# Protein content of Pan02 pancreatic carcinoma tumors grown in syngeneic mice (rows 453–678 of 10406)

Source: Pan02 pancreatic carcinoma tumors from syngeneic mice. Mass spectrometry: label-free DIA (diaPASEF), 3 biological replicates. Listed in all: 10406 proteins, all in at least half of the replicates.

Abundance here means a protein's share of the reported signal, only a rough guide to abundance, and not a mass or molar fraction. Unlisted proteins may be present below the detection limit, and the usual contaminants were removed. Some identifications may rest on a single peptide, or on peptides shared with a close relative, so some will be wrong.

rank,gene_name,accession,description,amount (%),seen_in
453,Rbmxl1,Q91VM5,"RNA binding motif protein, X-linked-like-1",0.039,3/3
454,Capza1,P47753,F-actin-capping protein subunit alpha-1,0.039,3/3
455,Kpnb1,P70168,Importin subunit beta-1,0.039,3/3
456,Pafah1b2,Q61206,Platelet-activating factor acetylhydrolase IB subunit alpha2,0.039,3/3
457,Col6a2,Q02788,Collagen alpha-2(VI) chain,0.039,3/3
458,Rps17,P63276,Small ribosomal subunit protein eS17,0.039,3/3
459,Hpca,P84075,Neuron-specific calcium-binding protein hippocalcin,0.039,3/3
460,Vars1,Q9Z1Q9,Valine--tRNA ligase,0.039,3/3
461,Sfpq,Q8VIJ6,"Splicing factor, proline- and glutamine-rich",0.039,3/3
462,Hspg2,Q05793,Basement membrane-specific heparan sulfate proteoglycan core protein,0.039,3/3
463,Nap1l4,Q78ZA7,Nucleosome assembly protein 1-like 4,0.039,3/3
464,Hadha,Q8BMS1,"Trifunctional enzyme subunit alpha, mitochondrial",0.039,3/3
465,Ssr1,Q9CY50,Translocon-associated protein subunit alpha,0.039,3/3
466,Ostc,Q78XF5,Oligosaccharyltransferase complex subunit OSTC,0.039,3/3
467,Atic,Q9CWJ9,Bifunctional purine biosynthesis protein ATIC,0.038,3/3
468,Rpl35,Q6ZWV7,Large ribosomal subunit protein uL29,0.038,3/3
469,Hsd17b10,O08756,3-hydroxyacyl-CoA dehydrogenase type-2,0.038,3/3
470,Ighg2b,P01867,Immunoglobulin heavy constant gamma 2B,0.038,3/3
471,Cand1,Q6ZQ38,Cullin-associated NEDD8-dissociated protein 1,0.038,3/3
472,Pdha2,P35487,"Pyruvate dehydrogenase E1 component subunit alpha, testis-specific form, mitochondrial",0.038,3/3
473,Rbm3,O89086,RNA-binding protein 3,0.038,3/3
474,Dld,O08749,"Dihydrolipoyl dehydrogenase, mitochondrial",0.038,3/3
475,Tspan8,Q8R3G9,Tetraspanin-8,0.038,3/3
476,Ap1b1,O35643,AP-1 complex subunit beta-1,0.038,3/3
477,Khsrp,Q3U0V1,Far upstream element-binding protein 2,0.038,3/3
478,Samhd1,Q60710,Deoxynucleoside triphosphate triphosphohydrolase SAMHD1,0.037,3/3
479,Myl4,P09541,Myosin light chain 4,0.037,3/3
480,Cycs,P62897,"Cytochrome c, somatic",0.037,3/3
481,Bcap31,Q61335,B-cell receptor-associated protein 31,0.037,3/3
482,Arcn1,Q5XJY5,Coatomer subunit delta,0.037,3/3
483,Itgb2,P11835,Integrin beta-2,0.037,3/3
484,Spata16,Q8C636,Spermatogenesis-associated protein 16,0.037,2/3
485,Actn2,Q9JI91,Alpha-actinin-2,0.037,3/3
486,Ndufs2,Q91WD5,"NADH dehydrogenase [ubiquinone] iron-sulfur protein 2, mitochondrial",0.036,3/3
487,Col1a2,Q01149,Collagen alpha-2(I) chain,0.036,3/3
488,Ugt1a7,Q6ZQM8,UDP-glucuronosyltransferase 1A7,0.036,3/3
489,Arpc3,Q9JM76,Actin-related protein 2/3 complex subunit 3,0.036,3/3
490,Psmc3,O88685,26S proteasome regulatory subunit 6A,0.036,3/3
491,Snrnp70,Q62376,U1 small nuclear ribonucleoprotein 70 kDa,0.036,3/3
492,Ruvbl1,P60122,RuvB-like 1,0.036,3/3
493,U2af2,P26369,Splicing factor U2AF 65 kDa subunit,0.036,3/3
494,Psmb4,P99026,Proteasome subunit beta type-4,0.035,3/3
495,Nars1,Q8BP47,"Asparagine--tRNA ligase, cytoplasmic",0.035,3/3
496,Cap2,Q9CYT6,Adenylyl cyclase-associated protein 2,0.035,3/3
497,H1-5,P43276,Histone H1.5,0.035,3/3
498,Mybbp1a,Q7TPV4,Myb-binding protein 1A,0.035,3/3
499,Eif3c,Q8R1B4,Eukaryotic translation initiation factor 3 subunit C,0.035,3/3
500,Esyt1,Q3U7R1,Extended synaptotagmin-1,0.035,3/3
501,Pygm,Q9WUB3,"Glycogen phosphorylase, muscle form",0.035,3/3
502,Syngr2,O55101,Synaptogyrin-2,0.035,3/3
503,Ddx3x,Q62167,ATP-dependent RNA helicase DDX3X,0.035,3/3
504,Lasp1,Q61792,LIM and SH3 domain protein 1,0.035,3/3
505,Napa,Q9DB05,Alpha-soluble NSF attachment protein,0.034,3/3
506,Rhog,P84096,Rho-related GTP-binding protein RhoG,0.034,3/3
507,Ckap4,Q8BMK4,Cytoskeleton-associated protein 4,0.034,3/3
508,H1-0,P10922,Histone H1.0,0.034,3/3
509,G6pdx,Q00612,Glucose-6-phosphate 1-dehydrogenase X,0.034,3/3
510,Psmd11,Q8BG32,26S proteasome non-ATPase regulatory subunit 11,0.034,3/3
511,Sf3b1,Q99NB9,Splicing factor 3B subunit 1,0.034,3/3
512,Snrpe,P62305,Small nuclear ribonucleoprotein E,0.034,3/3
513,Trrap,Q80YV3,Transformation/transcription domain-associated protein,0.034,3/3
514,Cnn2,Q08093,Calponin-2,0.034,3/3
515,Copb2,O55029,Coatomer subunit beta',0.034,3/3
516,Atp2a2,O55143,Sarcoplasmic/endoplasmic reticulum calcium ATPase 2,0.034,3/3
517,Psma4,Q9R1P0,Proteasome subunit alpha type-4,0.034,3/3
518,Fh,P97807,"Fumarate hydratase, mitochondrial",0.034,3/3
519,Srsf6,Q3TWW8,Serine/arginine-rich splicing factor 6,0.034,3/3
520,Ndufa13,Q9ERS2,NADH dehydrogenase [ubiquinone] 1 alpha subcomplex subunit 13,0.034,3/3
521,Prmt1,Q9JIF0,Protein arginine N-methyltransferase 1,0.033,3/3
522,Tecr,Q9CY27,Very-long-chain enoyl-CoA reductase,0.033,3/3
523,Myadm,O35682,Myeloid-associated differentiation marker,0.033,3/3
524,Apoe,P08226,Apolipoprotein E,0.033,3/3
525,Fga,E9PV24,Fibrinogen alpha chain,0.033,3/3
526,Gtf3c4,Q8BMQ2,General transcription factor 3C polypeptide 4,0.033,3/3
527,Cnpy2,Q9QXT0,Protein canopy homolog 2,0.033,3/3
528,Psma1,Q9R1P4,Proteasome subunit alpha type-1,0.033,3/3
529,Tubb6,Q922F4,Tubulin beta-6 chain,0.033,3/3
530,Fgb,Q8K0E8,Fibrinogen beta chain,0.033,3/3
531,Sting1,Q3TBT3,Stimulator of interferon genes protein,0.033,3/3
532,Alyref,O08583,THO complex subunit 4,0.033,3/3
533,Ssb,P32067,Lupus La protein homolog,0.033,3/3
534,Col4a3,Q9QZS0,Collagen alpha-3(IV) chain,0.033,3/3
535,Cox7c,P17665,"Cytochrome c oxidase subunit 7C, mitochondrial",0.033,3/3
536,Sptan1,P16546,"Spectrin alpha chain, non-erythrocytic 1",0.033,3/3
537,Atp6v0d1,P51863,V-type proton ATPase subunit d 1,0.033,3/3
538,Cct5,P80316,T-complex protein 1 subunit epsilon,0.033,3/3
539,Tmed9,Q99KF1,Transmembrane emp24 domain-containing protein 9,0.033,3/3
540,Arhgdib,Q61599,Rho GDP-dissociation inhibitor 2,0.033,3/3
541,Rtn3,Q9ES97,Reticulon-3,0.033,3/3
542,Slc25a11,Q9CR62,Mitochondrial 2-oxoglutarate/malate carrier protein,0.033,3/3
543,Pon3,Q62087,Serum paraoxonase/lactonase 3,0.033,3/3
544,Banf1,O54962,Barrier-to-autointegration factor,0.033,3/3
545,Psmb1,O09061,Proteasome subunit beta type-1,0.033,3/3
546,Ndufv2,Q9D6J6,"NADH dehydrogenase [ubiquinone] flavoprotein 2, mitochondrial",0.032,3/3
547,Hexb,P20060,Beta-hexosaminidase subunit beta,0.032,3/3
548,Tgm2,P21981,Protein-glutamine gamma-glutamyltransferase 2,0.032,3/3
549,Suclg1,Q9WUM5,"Succinate--CoA ligase [ADP/GDP-forming] subunit alpha, mitochondrial",0.032,3/3
550,Tmem43,Q9DBS1,Transmembrane protein 43,0.032,3/3
551,Eno3,P21550,Beta-enolase,0.032,3/3
552,Psmb6,Q60692,Proteasome subunit beta type-6,0.032,3/3
553,Immt,Q8CAQ8,MICOS complex subunit Mic60,0.032,3/3
554,Etf1,Q8BWY3,Eukaryotic peptide chain release factor subunit 1,0.032,3/3
555,Sgpl1,Q8R0X7,Sphingosine-1-phosphate lyase 1,0.032,3/3
556,Rbm8a,Q9CWZ3,RNA-binding protein 8A,0.032,3/3
557,Anxa11,P97384,Annexin A11,0.032,3/3
558,Psmb2,Q9R1P3,Proteasome subunit beta type-2,0.032,3/3
559,Ighg1,P01868,Ig gamma-1 chain C region secreted form,0.032,3/3
560,Mrc1,Q61830,Macrophage mannose receptor 1,0.032,3/3
561,Ruvbl2,Q9WTM5,RuvB-like 2,0.032,3/3
562,Lman1,Q9D0F3,Protein ERGIC-53,0.031,3/3
563,Park7,Q99LX0,Parkinson disease protein 7 homolog,0.031,3/3
564,Ak1,Q9R0Y5,Adenylate kinase isoenzyme 1,0.031,3/3
565,Psmc4,P54775,26S proteasome regulatory subunit 6B,0.031,3/3
566,Ckm,P07310,Creatine kinase M-type,0.031,3/3
567,Ppp2r1a,Q76MZ3,Serine/threonine-protein phosphatase 2A 65 kDa regulatory subunit A alpha isoform,0.031,3/3
568,Rps24,P62849,Small ribosomal subunit protein eS24,0.031,3/3
569,Rhoa,Q9QUI0,Transforming protein RhoA,0.031,3/3
570,Surf4,Q64310,Surfeit locus protein 4,0.031,3/3
571,Psma3,O70435,Proteasome subunit alpha type-3,0.031,3/3
572,Spcs2,Q9CYN2,Signal peptidase complex subunit 2,0.031,3/3
573,Tmx1,Q8VBT0,Thioredoxin-related transmembrane protein 1,0.031,3/3
574,Paics,Q9DCL9,Bifunctional phosphoribosylaminoimidazole carboxylase/phosphoribosylaminoimidazole succinocarboxamide synthetase,0.031,3/3
575,Srsf2,Q62093,Serine/arginine-rich splicing factor 2,0.03,3/3
576,Erh,P84089,Enhancer of rudimentary homolog,0.03,3/3
577,Acadm,P45952,"Medium-chain specific acyl-CoA dehydrogenase, mitochondrial",0.03,3/3
578,Rab14,Q91V41,Ras-related protein Rab-14,0.03,3/3
579,Ogdh,Q60597,2-oxoglutarate dehydrogenase complex component E1,0.03,3/3
580,Hnrnpa0,Q9CX86,Heterogeneous nuclear ribonucleoprotein A0,0.03,3/3
581,Fkbp4,P30416,Peptidyl-prolyl cis-trans isomerase FKBP4,0.03,3/3
582,Pcna,P17918,Proliferating cell nuclear antigen,0.03,3/3
583,St13,Q99L47,Hsc70-interacting protein,0.03,3/3
584,Atp5f1e,P56382,"ATP synthase F(1) complex subunit epsilon, mitochondrial",0.03,3/3
585,Tmpo,Q61029,"Lamina-associated polypeptide 2, isoforms beta/delta/epsilon/gamma",0.03,3/3
586,Serpina3n,Q91WP6,Serine protease inhibitor A3N,0.03,3/3
587,Itga3,Q62470,Integrin alpha-3,0.03,3/3
588,Septin1,P42209,Septin-1,0.03,3/3
589,Mvp,Q9EQK5,Major vault protein,0.03,3/3
590,Ahsa1,Q8BK64,Activator of 90 kDa heat shock protein ATPase homolog 1,0.03,3/3
591,Stmn1,P54227,Stathmin,0.03,3/3
592,Myh4,Q5SX39,Myosin-4,0.03,3/3
593,Manf,Q9CXI5,Mesencephalic astrocyte-derived neurotrophic factor,0.029,3/3
594,Bsg,P18572,Basigin,0.029,3/3
595,Colgalt1,Q8K297,Procollagen galactosyltransferase 1,0.029,3/3
596,Nop56,Q9D6Z1,Nucleolar protein 56,0.029,3/3
597,Oxct1,Q9D0K2,"Succinyl-CoA:3-ketoacid coenzyme A transferase 1, mitochondrial",0.029,3/3
598,Psmd6,Q99JI4,26S proteasome non-ATPase regulatory subunit 6,0.029,3/3
599,Ak2,Q9WTP6,"Adenylate kinase 2, mitochondrial",0.029,3/3
600,Sumo2,P61957,Small ubiquitin-related modifier 2,0.029,3/3
601,Sar1b,Q9CQC9,Small COPII coat GTPase SAR1B,0.029,3/3
602,Akr1a1,Q9JII6,Aldo-keto reductase family 1 member A1,0.029,3/3
603,Tmem109,Q3UBX0,Voltage-gated monoatomic cation channel TMEM109,0.029,3/3
604,Aldh18a1,Q9Z110,Delta-1-pyrroline-5-carboxylate synthase,0.029,3/3
605,Vapa,Q9WV55,Vesicle-associated membrane protein-associated protein A,0.029,3/3
606,Ndufs3,Q9DCT2,"NADH dehydrogenase [ubiquinone] iron-sulfur protein 3, mitochondrial",0.029,3/3
607,Acta1,P68134,"Actin, alpha skeletal muscle",0.029,3/3
608,Echs1,Q8BH95,"Enoyl-CoA hydratase, mitochondrial",0.029,3/3
609,Plp2,Q9R1Q7,Proteolipid protein 2,0.028,3/3
610,Nnt,Q61941,"NAD(P) transhydrogenase, mitochondrial",0.028,3/3
611,Eif2s1,Q6ZWX6,Eukaryotic translation initiation factor 2 subunit 1,0.028,3/3
612,Cavin1,O54724,Caveolae-associated protein 1,0.028,3/3
613,Fcgr3,P08508,Low affinity immunoglobulin gamma Fc region receptor III,0.028,3/3
614,Slc3a2,P10852,Amino acid transporter heavy chain SLC3A2,0.028,3/3
615,Nans,Q99J77,N-acetylneuraminate-9-phosphate synthase,0.028,3/3
616,Gda,Q9R111,Guanine deaminase,0.028,3/3
617,Cndp2,Q9D1A2,Cytosolic non-specific dipeptidase,0.028,3/3
618,Psmc1,P62192,26S proteasome regulatory subunit 4,0.028,3/3
619,Cep104,Q80V31,Centrosomal protein of 104 kDa,0.028,3/3
620,Kng1,O08677,Kininogen-1,0.028,3/3
621,Ush1c,Q9ES64,Harmonin,0.028,3/3
622,mt-Nd3,P03899,NADH-ubiquinone oxidoreductase chain 3,0.027,3/3
623,Mtpn,P62774,Myotrophin,0.027,3/3
624,Serpinc1,P32261,Antithrombin-III,0.027,3/3
625,Vps35,Q9EQH3,Vacuolar protein sorting-associated protein 35,0.027,3/3
626,Hnrnpf,Q9Z2X1,Heterogeneous nuclear ribonucleoprotein F,0.027,3/3
627,Erp44,Q9D1Q6,Endoplasmic reticulum resident protein 44,0.027,3/3
628,Eloc,P83940,Elongin-C,0.027,3/3
629,Irgm1,Q60766,Immunity-related GTPase family M protein 1,0.027,3/3
630,Ube2l3,P68037,Ubiquitin-conjugating enzyme E2 L3,0.027,3/3
631,Radil,Q69Z89,Ras-associating and dilute domain-containing protein,0.027,3/3
632,Psmd7,P26516,26S proteasome non-ATPase regulatory subunit 7,0.027,3/3
633,Ctbp1,O88712,C-terminal-binding protein 1,0.027,3/3
634,Dnaja2,Q9QYJ0,DnaJ homolog subfamily A member 2,0.027,3/3
635,Fkbp2,P45878,Peptidyl-prolyl cis-trans isomerase FKBP2,0.027,3/3
636,Srm,Q64674,Spermidine synthase,0.027,3/3
637,Usp5,P56399,Ubiquitin carboxyl-terminal hydrolase 5,0.027,3/3
638,Fabp3,P11404,"Fatty acid-binding protein, heart",0.027,3/3
639,Ptprc,P06800,Receptor-type tyrosine-protein phosphatase C,0.027,3/3
640,Rnpep,Q8VCT3,Aminopeptidase B,0.027,3/3
641,Ube2m,P61082,NEDD8-conjugating enzyme Ubc12,0.027,3/3
642,Naxe,Q8K4Z3,NAD(P)H-hydrate epimerase,0.027,3/3
643,Khdrbs1,Q60749,"KH domain-containing, RNA-binding, signal transduction-associated protein 1",0.027,3/3
644,Asph,Q8BSY0,Aspartyl/asparaginyl beta-hydroxylase,0.027,3/3
645,Ap2a1,P17426,AP-2 complex subunit alpha-1,0.027,3/3
646,Acat1,Q8QZT1,"Acetyl-CoA acetyltransferase, mitochondrial",0.027,3/3
647,Mapk3,Q63844,Mitogen-activated protein kinase 3,0.026,3/3
648,Apex1,P28352,DNA repair nuclease/redox regulator APEX1,0.026,3/3
649,Ap2b1,Q9DBG3,AP-2 complex subunit beta,0.026,3/3
650,Fabp4,P04117,"Fatty acid-binding protein, adipocyte",0.026,3/3
651,Ipo4,Q8VI75,Importin-4,0.026,3/3
652,Lgmn,O89017,Legumain,0.026,3/3
653,Ppp1ca,P62137,Serine/threonine-protein phosphatase PP1-alpha catalytic subunit,0.026,3/3
654,C1qbp,O35658,"Complement component 1 Q subcomponent-binding protein, mitochondrial",0.026,3/3
655,Snrpa,Q62189,U1 small nuclear ribonucleoprotein A,0.026,3/3
656,Myo1c,Q9WTI7,Unconventional myosin-Ic,0.026,3/3
657,Col18a1,P39061,Collagen alpha-1(XVIII) chain,0.026,3/3
658,Prpf8,Q99PV0,Pre-mRNA-processing-splicing factor 8,0.026,3/3
659,Usp14,Q9JMA1,Ubiquitin carboxyl-terminal hydrolase 14,0.026,3/3
660,Acp1,Q9D358,Low molecular weight phosphotyrosine protein phosphatase,0.026,3/3
661,Actr1a,P61164,Alpha-centractin,0.026,3/3
662,Cdc42,P60766,Cell division control protein 42 homolog,0.026,3/3
663,Ranbp1,P34022,Ran-specific GTPase-activating protein,0.026,3/3
664,Copz1,P61924,Coatomer subunit zeta-1,0.026,3/3
665,Nup85,Q8R480,Nuclear pore complex protein Nup85,0.026,3/3
666,H2-Ab1,P14483,"H-2 class II histocompatibility antigen, A beta chain",0.026,3/3
667,Rab18,P35293,Ras-related protein Rab-18,0.026,3/3
668,Epb41l2,O70318,Band 4.1-like protein 2,0.026,3/3
669,Septin11,Q8C1B7,Septin-11,0.026,3/3
670,Ap2a2,P17427,AP-2 complex subunit alpha-2,0.026,3/3
671,Rplp1,P47955,Large ribosomal subunit protein P1,0.026,3/3
672,Fbxl22,Q8C7B6,F-box and leucine-rich protein 22,0.025,3/3
673,Skp1,Q9WTX5,S-phase kinase-associated protein 1,0.025,3/3
674,Ptbp2,Q91Z31,Polypyrimidine tract-binding protein 2,0.025,3/3
675,Cpne8,Q9DC53,Copine-8,0.025,3/3
676,Sars1,P26638,"Serine--tRNA ligase, cytoplasmic",0.025,3/3
677,Efhd2,Q9D8Y0,EF-hand domain-containing protein D2,0.025,3/3
678,Sec31a,Q3UPL0,Protein transport protein Sec31A,0.025,3/3